== A0A287H404 (Uncharacterized protein) in Hordeum vulgare ==

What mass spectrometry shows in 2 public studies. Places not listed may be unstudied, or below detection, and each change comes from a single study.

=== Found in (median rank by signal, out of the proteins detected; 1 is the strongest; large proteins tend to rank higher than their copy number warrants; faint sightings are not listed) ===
root tip  rank 1300 of 3900 (1 study)
shoot  rank 1000 of 1800 (1 study)
root  rank 1300 of 1900 (1 study)